# Ncam1 (Neural cell adhesion molecule 1) in Rattus norvegicus

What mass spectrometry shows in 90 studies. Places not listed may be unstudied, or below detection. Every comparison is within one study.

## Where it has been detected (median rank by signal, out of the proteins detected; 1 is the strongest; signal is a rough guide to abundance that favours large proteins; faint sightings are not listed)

• lateral septum [#29 of 3800 (1 study)]
• cortical neurons [#36 of 3300 (2 studies, 29 to 44)]
• medial amygdala [#51 of 4500 (1 study)]
• neurointermediate lobe of pituitary [#87 of 7400 (2 studies, 77 to 97)]
• cerebral cortex [#72 of 3900 (1 study)]
• frontal cortex [#98 of 5800 (2 studies, 80 to 120)]
• nucleus accumbens [#110 of 5900 (2 studies, 37 to 170)]
• medial prefrontal cortex [#96 of 4500 (1 study)]
• neocortex [#94 of 3300 (1 study)]
• trigeminal ganglion [#130 of 4800 (1 study)]
• hippocampus [#130 of 4000 (11 studies, middle half 68 to 140)]
• cerebellum molecular layer [#190 of 5100 (1 study)]
• ependymal cells [#95 of 1100 (1 study)]
• R28 cells [#180 of 4200 (1 study)]
• spinal cord [#220 of 5500 (4 studies, 81 to 280)]
• retina [#68 of 520 (2 studies)]
• spinal dorsal horn [#130 of 1700 (1 study)]
• cerebellar white matter [#230 of 4900 (1 study)]
• brain [#200 of 3100 (8 studies, middle half 140 to 480)]
• visual cortex [#160 of 1900 (1 study)]
• cardiomyocyte-neuron co-culture [#190 of 2500 (1 study)]
• cerebrospinal fluid [#140 of 730 (2 studies, 40 to 230)]
• cardiac fibroblasts [#360 of 2800 (1 study)]
• bone marrow mesenchymal stromal cells [#690 of 7300 (1 study)]
• atrial cardiomyocytes [#540 of 4400 (1 study)]
• cardiomyocytes [#480 of 3500 (4 studies, 160 to 690)]
• biotube graft [#330 of 1600 (1 study)]
• astrocytes [#480 of 2200 (2 studies, 150 to 810)]
• cochlea [#510 of 2000 (1 study)]
• cultured neuronal cells [#1000 of 6300 (1 study)]
• INS-1 cells [#920 of 5000 (1 study)]
• oligodendrocyte precursor cells [#890 of 3400 (1 study)]
• INS-1E cells [#1300 of 6300 (2 studies)]
• C6 cells [#670 of 1100 (2 studies, 450 to 880)]
• INS-1 832/13 cells [#1200 of 3200 (1 study)]
• glomerulus [#1700 of 6200 (1 study)]
• right atrium [#2000 of 5700 (1 study)]
• primitive heart tube [#2200 of 7100 (1 study)]
• heart [#2000 of 5500 (4 studies, 1300 to 2400)]
• left atrium [#2200 of 5600 (1 study)]
• heart primordium [#2500 of 7200 (1 study)]
• urine [#1300 of 1900 (1 study)]
• PC12 cells [#1900 of 3700 (2 studies, 1800 to 2100)]
• heart left ventricle [#2000 of 3600 (2 studies, 1400 to 2700)]
• spleen [#1800 of 2600 (1 study)]
• right ventricle [#2800 of 5300 (1 study)]
• left ventricle [#2900 of 5400 (1 study)]

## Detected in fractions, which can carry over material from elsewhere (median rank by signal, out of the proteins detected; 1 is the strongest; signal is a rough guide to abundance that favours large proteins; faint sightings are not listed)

• cortical neurons, cell surface [#2 of 830 (1 study)]
• L6 myoblasts, membranes [#17 of 6200 (1 study)]
• hippocampus, synaptoneurosomes [#22 of 3800 (1 study)]
• cultured neurons, membranes [#26 of 2300 (1 study)]
• frontal cortex, synaptosomes [#57 of 6700 (1 study)]
• prefrontal cortex, non-synaptic mitochondria [#25 of 960 (1 study)]
• prefrontal cortex, synaptosol [#27 of 850 (1 study)]
• prefrontal cortex, synaptosomes [#53 of 1800 (1 study)]
• striatum, membranes [#70 of 2400 (1 study)]
• cardiomyocytes, membranes and myofilaments [#74 of 1500 (1 study)]
• brain, synaptic vesicles [#140 of 2300 (2 studies, 88 to 200)]
• PC12 cells, culture medium [#150 of 1600 (2 studies, 140 to 160)]
• prefrontal cortex, cytosol [#150 of 1200 (2 studies)]
• cultured neuronal cells, culture medium [#280 of 2900 (1 study)]
• right ventricle, mitochondria [#380 of 2500 (1 study)]
• INS-1E cells, membranes [#1300 of 9300 (1 study)]
• INS-1E cells, nucleus [#1500 of 9300 (1 study)]

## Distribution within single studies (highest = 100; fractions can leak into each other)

• right atrium 100, left atrium 83, left ventricle 45, right ventricle 40
• brain 100, spleen 2, heart 1, skeletal muscle 1, down to testis 1
• fractions of INS-1E cells: whole 100, nucleus 98, membranes 88, cytoplasm 10

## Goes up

• 15 days vs day of myocardial infarction, untreated [heart tissue of rats]: quantified only in MI day 15 (n=3)
• VAMP7 knockout vs wild type [secreted proteins in the culture medium of rat PC12 cells]: 7.1× (n=3)

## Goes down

• 3 days of differentiation vs undifferentiated myoblasts [membrane-enriched fraction of rat L6 myoblast cell line differentiated into myotubes]: 2× (n=3)
• 7-day myotubes vs undifferentiated myoblasts [membrane-enriched fraction of rat L6 myoblast cell line differentiated into myotubes]: 2.8× (n=3)
• Tbx18 transduction vs GFP transduction [neonatal rat ventricular myocytes in culture]: 2.2× (n=5)

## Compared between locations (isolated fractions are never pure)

• synaptic vesicle fraction vs synaptosome fraction [Rattus norvegicus brain]: 1.5× higher (n=3)
• brain vs liver [Rattus norvegicus]: quantified only in brain (n=3)
• C6 glioma cells vs astrocytes [Rattus norvegicus]: 3.5× lower (n=11)
• cardiac fibroblasts vs cardiomyocytes [Rattus norvegicus]: 2.1× higher (n=3)
• defect callus with scaffold vs contralateral bone, non-diabetic rats, 21 days [femoral bone tissue of rats]: 1.5× higher (n=4)
• defect callus with scaffold vs contralateral bone, diabetic rats, 21 days [femoral bone tissue of rats]: 1.6× higher (n=4)
• cytoplasm vs total lysate [Rattus norvegicus INS-1E cells]: 13× lower (n=3)
• tubules vs glomeruli, after ex vivo perifusion [Rattus norvegicus]: 18× lower (n=3)
• left atrium vs left ventricle [heart tissue of rats]: 1.8× higher (n=3)
• right atrium vs right ventricle [heart tissue of rats]: 2.2× higher (n=3)

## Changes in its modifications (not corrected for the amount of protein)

• S784 phosphorylation (P13596): hyperosmotic stress vs untreated [differentiated rat L6 myotubes]: 1.6× lower (n=3)